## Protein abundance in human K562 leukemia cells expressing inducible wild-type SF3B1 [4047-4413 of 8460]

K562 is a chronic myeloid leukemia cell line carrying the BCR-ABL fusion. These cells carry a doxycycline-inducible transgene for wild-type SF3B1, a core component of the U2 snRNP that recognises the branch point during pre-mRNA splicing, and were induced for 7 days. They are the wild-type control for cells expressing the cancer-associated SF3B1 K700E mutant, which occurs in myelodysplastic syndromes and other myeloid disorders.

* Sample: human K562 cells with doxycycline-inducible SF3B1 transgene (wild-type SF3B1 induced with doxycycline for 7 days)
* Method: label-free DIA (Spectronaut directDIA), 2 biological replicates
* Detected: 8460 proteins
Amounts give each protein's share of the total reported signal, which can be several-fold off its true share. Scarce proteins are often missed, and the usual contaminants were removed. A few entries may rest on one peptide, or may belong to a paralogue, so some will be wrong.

gene,description,share (ppm)
TIMM21,Mitochondrial import inner membrane translocase subunit Tim21,32
RUSF1,RUS family member 1,32
ARMCX3,Armadillo repeat-containing X-linked protein 3,32
CYB5R2,NADH-cytochrome b5 reductase 2,32
CTSA,Lysosomal protective protein,32
TAF9,Transcription initiation factor TFIID subunit 9,32
METTL14,N(6)-adenosine-methyltransferase non-catalytic subunit METTL14,32
DLG1,Disks large homolog 1,32
TBC1D5,TBC1 domain family member 5,32
PHF3,PHD finger protein 3,32
RNF14,E3 ubiquitin-protein ligase RNF14,32
PKN3,Serine/threonine-protein kinase N3,32
ZNF687,Zinc finger protein 687,32
PLEKHA2,Pleckstrin homology domain-containing family A member 2,32
EZH2,Histone-lysine N-methyltransferase EZH2,32
KIF3A,Kinesin-like protein KIF3A,32
SLC66A3,Solute carrier family 66 member 3,32
NDRG1,Protein NDRG1,32
RPUSD3,Mitochondrial mRNA pseudouridine synthase RPUSD3,32
RHAG,Ammonium transporter Rh type A,32
WDR55,WD repeat-containing protein 55,32
CWC25,Pre-mRNA-splicing factor CWC25 homolog,31
TRMT5,tRNA (guanine(37)-N(1))-methyltransferase,31
LEMD3,Inner nuclear membrane protein Man1,31
ANAPC2,Anaphase-promoting complex subunit 2,31
UBE2Q1,Ubiquitin-conjugating enzyme E2 Q1,31
CFH,Complement factor H,31
NOL8,Nucleolar protein 8,31
TLE1,Transducin-like enhancer protein 1,31
GTPBP3,"5-taurinomethyluridine-[tRNA] synthase subunit GTPB3, mitochondrial",31
ARHGAP15,Rho GTPase-activating protein 15,31
MYO1C,Unconventional myosin-Ic,31
PACSIN3,Protein kinase C and casein kinase substrate in neurons protein 3,31
MED4,Mediator of RNA polymerase II transcription subunit 4,31
NSMCE1,Non-structural maintenance of chromosomes element 1 homolog,31
MECR,"Enoyl-[acyl-carrier-protein] reductase, mitochondrial",31
SPTY2D1,Protein SPT2 homolog,31
PDPR,"Pyruvate dehydrogenase phosphatase regulatory subunit, mitochondrial",31
DGCR8,Microprocessor complex subunit DGCR8,31
SMC6,Structural maintenance of chromosomes protein 6,31
WT1,Wilms tumor protein,31
FNTB,Protein farnesyltransferase subunit beta,31
PDE4DIP,Myomegalin,31
TMEM165,Putative divalent cation/proton antiporter TMEM165,31
EHMT2,Histone-lysine N-methyltransferase EHMT2,31
KATNA1,Katanin p60 ATPase-containing subunit A1,31
FAM83A,Protein FAM83A,31
MADD,MAP kinase-activating death domain protein,31
TOR1B,Torsin-1B,31
INTS4,Integrator complex subunit 4,31
UFSP2,Ufm1-specific protease 2,31
SUV39H1,Histone-lysine N-methyltransferase SUV39H1,31
RABGGTB,Geranylgeranyl transferase type-2 subunit beta,31
MRPL48,Large ribosomal subunit protein mL48,31
DNAAF10,Dynein axonemal assembly factor 10,31
GTF2E2,Transcription initiation factor IIE subunit beta,31
GDPD1,Lysophospholipase D GDPD1,31
NEU1,Sialidase-1,31
ZNF768,Zinc finger protein 768,31
TMEM205,Transmembrane protein 205,31
TMEM167B,Protein kish-B,31
VRK2,Serine/threonine-protein kinase VRK2,31
TMA16,Translation machinery-associated protein 16,31
GNL3L,Guanine nucleotide-binding protein-like 3-like protein,31
HUS1,Checkpoint protein HUS1,31
RAB6D,Ras-related protein Rab-6D,31
GTF2H1,General transcription factor IIH subunit 1,31
DNMT3A,DNA (cytosine-5)-methyltransferase 3A,31
HSPA13,Heat shock 70 kDa protein 13,31
ATG9A,Autophagy-related protein 9A,31
AIF1L,Allograft inflammatory factor 1-like,31
PIP4K2B,Phosphatidylinositol 5-phosphate 4-kinase type-2 beta,31
FOXP4,Forkhead box protein P4,31
EHD2,EH domain-containing protein 2,31
ELL,RNA polymerase II elongation factor ELL,31
RCN3,Reticulocalbin-3,31
RIOX2,Ribosomal oxygenase 2,31
MDP1,Magnesium-dependent phosphatase 1,31
DDHD2,Triacylglycerol hydrolase DDHD2,31
AKAP10,"A-kinase anchor protein 10, mitochondrial",31
PTPRA,Receptor-type tyrosine-protein phosphatase alpha,31
LEPROTL1,Leptin receptor overlapping transcript-like 1,31
LENG1,Leukocyte receptor cluster member 1,31
MAGEA9,Melanoma-associated antigen 9,31
SCAMP4,Secretory carrier-associated membrane protein 4,31
PHF10,PHD finger protein 10,31
S100A4,Protein S100-A4,31
HMCES,Abasic site processing protein HMCES,31
NAT14,Probable N-acetyltransferase 14,31
EXOC7,Exocyst complex component 7,31
PANK4,4'-phosphopantetheine phosphatase,31
NECAP1,Adaptin ear-binding coat-associated protein 1,31
UQCC6,Ubiquinol-cytochrome c reductase complex assembly factor 6,31
SLC30A7,Zinc transporter 7,30
GBP2,Guanylate-binding protein 2,30
STAM2,Signal transducing adapter molecule 2,30
CHEK1,Serine/threonine-protein kinase Chk1,30
ITPR1,"Inositol 1,4,5-trisphosphate-gated calcium channel ITPR1",30
MAP3K4,Mitogen-activated protein kinase kinase kinase 4,30
ARL6IP5,PRA1 family protein 3,30
CDCA3,Cell division cycle-associated protein 3,30
GINS4,DNA replication complex GINS protein SLD5,30
SMYD2,N-lysine methyltransferase SMYD2,30
MARS2,"Methionine--tRNA ligase, mitochondrial",30
NKTR,NK-tumor recognition protein,30
TRAPPC2L,Trafficking protein particle complex subunit 2-like protein,30
MAP3K6,Mitogen-activated protein kinase kinase kinase 6,30
GEMIN6,Gem-associated protein 6,30
CRBN,Protein cereblon,30
SMURF1,E3 ubiquitin-protein ligase SMURF1,30
DHRS7,Dehydrogenase/reductase SDR family member 7,30
TAF6L,TAF6-like RNA polymerase II p300/CBP-associated factor-associated factor 65 kDa subunit 6L,30
NOM1,Nucleolar MIF4G domain-containing protein 1,30
EFR3A,Protein EFR3 homolog A,30
TMEM50B,Transmembrane protein 50B,30
THOC7,THO complex subunit 7,30
CC2D1A,Coiled-coil and C2 domain-containing protein 1A,30
CRPPA,D-ribitol-5-phosphate cytidylyltransferase,30
PHF23,PHD finger protein 23,30
MYADM,Myeloid-associated differentiation marker,30
KLHL41,Kelch-like protein 41,30
TMEM63B,Mechanosensitive cation channel TMEM63B,30
UNC13D,Protein unc-13 homolog D,30
VARS2,"Valine--tRNA ligase, mitochondrial",30
MCM3AP,Germinal-center associated nuclear protein,30
FLYWCH1,FLYWCH-type zinc finger-containing protein 1,30
MCRIP1,Mapk-regulated corepressor-interacting protein 1,30
VPS37C,Vacuolar protein sorting-associated protein 37C,30
RSRC1,Serine/Arginine-related protein 53,30
SDF4,45 kDa calcium-binding protein,30
VTI1B,Vesicle transport through interaction with t-SNAREs homolog 1B,30
LIN54,Protein lin-54 homolog,30
SIRT3,"NAD-dependent protein deacetylase sirtuin-3, mitochondrial",30
MRPS10,Small ribosomal subunit protein uS10m,30
C4A/C4B,Complement C4-A,30
INF2,Inverted formin-2,30
CASKIN2,Caskin-2,30
SMARCD1,SWI/SNF-related matrix-associated actin-dependent regulator of chromatin subfamily D member 1,30
NFKBIB,NF-kappa-B inhibitor beta,30
PARVB,Beta-parvin,30
AP3M2,AP-3 complex subunit mu-2,30
NCK2,Cytoplasmic protein NCK2,30
CDC42BPA,Serine/threonine-protein kinase MRCK alpha,30
ARL4A,ADP-ribosylation factor-like protein 4A,30
VRK3,Serine/threonine-protein kinase VRK3,30
MED25,Mediator of RNA polymerase II transcription subunit 25,30
PDPK1,3-phosphoinositide-dependent protein kinase 1,30
TM9SF1,Transmembrane 9 superfamily member 1,30
RPP25,Ribonuclease P protein subunit p25,30
DONSON,Protein downstream neighbor of Son,30
COL15A1,Collagen alpha-1(XV) chain,30
SLU7,Pre-mRNA-splicing factor SLU7,30
TMEM123,Porimin,30
DDX55,ATP-dependent RNA helicase DDX55,29
S100A10,Protein S100-A10,29
PTPMT1,Phosphatidylglycerophosphatase and protein-tyrosine phosphatase 1,29
SDHD,"Succinate dehydrogenase [ubiquinone] cytochrome b small subunit, mitochondrial",29
OFD1,Centriole and centriolar satellite protein OFD1,29
SP100,Nuclear autoantigen Sp-100,29
RBM45,RNA-binding protein 45,29
CHCHD5,Coiled-coil-helix-coiled-coil-helix domain-containing protein 5,29
PPT1,Palmitoyl-protein thioesterase 1,29
CST3,Cystatin-C,29
EEF1AKMT4,EEF1A lysine methyltransferase 4,29
SMC5,Structural maintenance of chromosomes protein 5,29
MIDEAS,Mitotic deacetylase-associated SANT domain protein,29
FADS2,Acyl-CoA 6-desaturase,29
BCORL1,BCL-6 corepressor-like protein 1,29
ASPSCR1,Tether containing UBX domain for GLUT4,29
GRIPAP1,GRIP1-associated protein 1,29
PXMP4,Peroxisomal membrane protein 4,29
CHMP3,Charged multivesicular body protein 3,29
TMX3,Protein disulfide-isomerase TMX3,29
CTCF,Transcriptional repressor CTCF,29
PKMYT1,Membrane-associated tyrosine- and threonine-specific cdc2-inhibitory kinase,29
CIAO3,Cytosolic iron-sulfur assembly component 3,29
FPGT,Fucose-1-phosphate guanylyltransferase,29
MYO9B,Unconventional myosin-IXb,29
BCL10,B-cell lymphoma/leukemia 10,29
MECP2,Methyl-CpG-binding protein 2,29
CUEDC2,CUE domain-containing protein 2,29
SAMD1,Sterile alpha motif domain-containing protein 1,29
CETN2,Centrin-2,29
MAPKAPK3,MAP kinase-activated protein kinase 3,29
SMG7,Nonsense-mediated mRNA decay factor SMG7,29
PIK3R2,Phosphatidylinositol 3-kinase regulatory subunit beta,29
RAB3D,Ras-related protein Rab-3D,29
AAK1,AP2-associated protein kinase 1,29
RRAGB,Ras-related GTP-binding protein B,29
SQLE,Squalene monooxygenase,29
GABPA,GA-binding protein alpha chain,29
CEP131,Centrosomal protein of 131 kDa,29
BAIAP2L1,BAR/IMD domain-containing adapter protein 2-like 1,29
GOPC,Golgi-associated PDZ and coiled-coil motif-containing protein,29
ZMYM3,Zinc finger MYM-type protein 3,29
UQCC1,Ubiquinol-cytochrome c reductase complex assembly factor 1,29
TTF2,Transcription termination factor 2,29
SAP130,Histone deacetylase complex subunit SAP130,29
GIPC3,PDZ domain-containing protein GIPC3,29
PRPF39,Pre-mRNA-processing factor 39,29
IKBKG,NF-kappa-B essential modulator,29
SELENOI,Ethanolaminephosphotransferase 1,29
TUBGCP3,Gamma-tubulin complex component 3,29
SUZ12,Polycomb protein SUZ12,29
GMDS,"GDP-mannose 4,6 dehydratase",29
ARK2N,Protein ARK2N,29
EHMT1,Histone-lysine N-methyltransferase EHMT1,29
ALG11,"GDP-Man:Man(3)GlcNAc(2)-PP-Dol alpha-1,2-mannosyltransferase",29
ZCCHC10,Zinc finger CCHC domain-containing protein 10,29
NKAP,NF-kappa-B-activating protein,29
C8orf82,UPF0598 protein C8orf82,29
BRD8,Bromodomain-containing protein 8,29
TMEM161A,Transmembrane protein 161A,29
PTPN12,Tyrosine-protein phosphatase non-receptor type 12,29
TARBP2,RISC-loading complex subunit TARBP2,29
MCM10,Protein MCM10 homolog,29
DDX28,Probable ATP-dependent RNA helicase DDX28,29
PLA2G15,Lysosomal phospholipase A and acyltransferase,29
FBXO6,F-box only protein 6,29
TAF6,Transcription initiation factor TFIID subunit 6,29
CAVIN2,Caveolae-associated protein 2,29
TACC1,Transforming acidic coiled-coil-containing protein 1,29
IREB2,Iron-responsive element-binding protein 2,29
PTCD1,"Pentatricopeptide repeat-containing protein 1, mitochondrial",29
SLC25A40,Mitochondrial glutathione transporter SLC25A40,29
LCLAT1,Lysocardiolipin acyltransferase 1,29
KAT6B,Histone acetyltransferase KAT6B,29
NAGK,N-acetyl-D-glucosamine kinase,29
UBL7,Ubiquitin-like protein 7,29
IRAK4,Interleukin-1 receptor-associated kinase 4,29
NRBP2,Nuclear receptor-binding protein 2,28
SUMO3,Small ubiquitin-related modifier 3,28
BIRC6,Dual E2 ubiquitin-conjugating enzyme/E3 ubiquitin-protein ligase BIRC6,28
PACS1,Phosphofurin acidic cluster sorting protein 1,28
ERC1,ELKS/Rab6-interacting/CAST family member 1,28
TRIP12,E3 ubiquitin-protein ligase TRIP12,28
ALG1,Chitobiosyldiphosphodolichol beta-mannosyltransferase,28
GEMIN8,Gem-associated protein 8,28
ELP6,Elongator complex protein 6,28
NDE1,Nuclear distribution protein nudE homolog 1,28
TK2,"Thymidine kinase 2, mitochondrial",28
MTHFS,5-formyltetrahydrofolate cyclo-ligase,28
NEMP1,Nuclear envelope integral membrane protein 1,28
FRYL,Protein furry homolog-like,28
DCP1A,mRNA-decapping enzyme 1A,28
EEFSEC,Selenocysteine-specific elongation factor,28
HAUS5,HAUS augmin-like complex subunit 5,28
VPS52,Vacuolar protein sorting-associated protein 52 homolog,28
IPO13,Importin-13,28
CDK2AP2,Cyclin-dependent kinase 2-associated protein 2,28
FERMT3,Fermitin family homolog 3,28
PHF14,PHD finger protein 14,28
DMTN,Dematin,28
TMEM179B,Transmembrane protein 179B,28
LRRC8A,Volume-regulated anion channel subunit LRRC8A,28
CCDC167,Coiled-coil domain-containing protein 167,28
LSM14B,Protein LSM14 homolog B,28
CIT,Citron Rho-interacting kinase,28
SMARCAD1,SWI/SNF-related matrix-associated actin-dependent regulator of chromatin subfamily A containing DEAD/H box 1,28
HMBOX1,Homeobox-containing protein 1,28
SLC25A15,Mitochondrial ornithine transporter 1,28
GOLGA4,Golgin subfamily A member 4,28
KIF3B,Kinesin-like protein KIF3B,28
KIF20A,Kinesin-like protein KIF20A,28
TGS1,Trimethylguanosine synthase,28
NDUFB7,NADH dehydrogenase [ubiquinone] 1 beta subcomplex subunit 7,28
CBR4,3-oxoacyl-[acyl-carrier-protein] reductase,28
KDM1B,Lysine-specific histone demethylase 2,28
TOR4A,Torsin-4A,28
SIRT7,NAD-dependent protein deacetylase sirtuin-7,28
RBFA,"Putative ribosome-binding factor A, mitochondrial",28
RAB24,Ras-related protein Rab-24,28
SPECC1L,Cytospin-A,28
PPP2R5C,Serine/threonine-protein phosphatase 2A 56 kDa regulatory subunit gamma isoform,28
CRAT,Carnitine O-acetyltransferase,28
PEX5,Peroxisomal targeting signal 1 receptor,28
ATPAF2,ATP synthase mitochondrial F1 complex assembly factor 2,28
IKZF1,DNA-binding protein Ikaros,27
LRRC20,Leucine-rich repeat-containing protein 20,27
COQ7,"NADPH-dependent 3-demethoxyubiquinone 3-hydroxylase, mitochondrial",27
VPS39,Vam6/Vps39-like protein,27
UQCC5,Ubiquinol-cytochrome c reductase complex assembly factor 5,27
STRN4,Striatin-4,27
RAD1,Cell cycle checkpoint protein RAD1,27
DOCK8,Dedicator of cytokinesis protein 8,27
BLOC1S4,Biogenesis of lysosome-related organelles complex 1 subunit 4,27
EFHD1,EF-hand domain-containing protein D1,27
LCMT1,Leucine carboxyl methyltransferase 1,27
SOAT1,Sterol O-acyltransferase 1,27
ERCC1,DNA excision repair protein ERCC-1,27
LRRC58,Leucine-rich repeat-containing protein 58,27
SSBP4,Single-stranded DNA-binding protein 4,27
SCAF11,Protein SCAF11,27
MORC2,ATPase MORC2,27
ANAPC13,Anaphase-promoting complex subunit 13,27
EEF1AKMT2,EEF1A lysine methyltransferase 2,27
CERS2,Ceramide synthase 2,27
GIT2,ARF GTPase-activating protein GIT2,27
UBE2D1,Ubiquitin-conjugating enzyme E2 D1,27
DNAJC6,Auxilin,27
DHX32,Putative pre-mRNA-splicing factor ATP-dependent RNA helicase DHX32,27
CDS2,Phosphatidate cytidylyltransferase 2,27
C6orf47,Uncharacterized protein C6orf47,27
MPHOSPH8,M-phase phosphoprotein 8,27
DTD1,D-aminoacyl-tRNA deacylase 1,27
SPIN1,Spindlin-1,27
GOSR2,Golgi SNAP receptor complex member 2,27
NSRP1,Nuclear speckle splicing regulatory protein 1,27
SELENOO,"Protein adenylyltransferase SelO, mitochondrial",27
MTFP1,Mitochondrial fission process protein 1,27
HELLS,Lymphoid-specific helicase,27
RECQL5,ATP-dependent DNA helicase Q5,27
MRPL10,Large ribosomal subunit protein uL10m,27
XIRP2,Xin actin-binding repeat-containing protein 2,27
NIBAN1,Protein Niban 1,27
QRSL1,"Glutamyl-tRNA(Gln) amidotransferase subunit A, mitochondrial",27
SGF29,SAGA-associated factor 29,27
MAP2K7,Dual specificity mitogen-activated protein kinase kinase 7,27
GTPBP2,GTP-binding protein 2,27
CYP20A1,Cytochrome P450 20A1,27
VPS13C,Intermembrane lipid transfer protein VPS13C,27
RPUSD4,"Pseudouridylate synthase RPUSD4, mitochondrial",27
QRICH1,Transcriptional regulator QRICH1,27
ABCC4,ATP-binding cassette sub-family C member 4,27
RWDD2B,RWD domain-containing protein 2B,27
UCKL1,Uridine-cytidine kinase-like 1,27
FAM120B,Constitutive coactivator of peroxisome proliferator-activated receptor gamma,27
TAX1BP3,Tax1-binding protein 3,27
PFKFB2,"6-phosphofructo-2-kinase/fructose-2,6-bisphosphatase 2",27
RPUSD2,Pseudouridylate synthase RPUSD2,27
MAPK9,Mitogen-activated protein kinase 9,27
ATP6AP2,Renin receptor,27
GHITM,Growth hormone-inducible transmembrane protein,27
GNG12,Guanine nucleotide-binding protein G(I)/G(S)/G(O) subunit gamma-12,27
BRAP,BRCA1-associated protein,27
SNX15,Sorting nexin-15,27
CENPB,Major centromere autoantigen B,27
GGCX,Vitamin K-dependent gamma-carboxylase,27
MRPL35,Large ribosomal subunit protein bL35m,27
TTI1,TELO2-interacting protein 1 homolog,27
TUBE1,Tubulin epsilon chain,27
RAPGEF2,Rap guanine nucleotide exchange factor 2,27
PLEKHF2,Pleckstrin homology domain-containing family F member 2,27
RPS6KA1,Ribosomal protein S6 kinase alpha-1,27
TOR1AIP2,Torsin-1A-interacting protein 2,27
CKS1B,Cyclin-dependent kinases regulatory subunit 1,27
TOR3A,Torsin-3A,27
IMMP2L,Mitochondrial inner membrane protease subunit 2,27
TXNL4A,Thioredoxin-like protein 4A,26
FTO,Alpha-ketoglutarate-dependent dioxygenase FTO,26
FAM234A,Protein FAM234A,26
ZMIZ1,Zinc finger MIZ domain-containing protein 1,26
LRSAM1,E3 ubiquitin-protein ligase LRSAM1,26
WDR73,Integrator complex assembly factor WDR73,26
VPS13A,Intermembrane lipid transfer protein VPS13A,26
ARF6,ADP-ribosylation factor 6,26
VPS53,Vacuolar protein sorting-associated protein 53 homolog,26
SERINC1,Serine incorporator 1,26
ERCC3,General transcription and DNA repair factor IIH helicase/translocase subunit XPB,26
BAG1,BAG family molecular chaperone regulator 1,26
PPP2R5E,Serine/threonine-protein phosphatase 2A 56 kDa regulatory subunit epsilon isoform,26
SURF1,Surfeit locus protein 1,26
NAA40,N-alpha-acetyltransferase 40,26
SYS1,Protein SYS1 homolog,26
ATXN3,Ataxin-3,26
SPRYD7,SPRY domain-containing protein 7,26
MIS12,Protein MIS12 homolog,26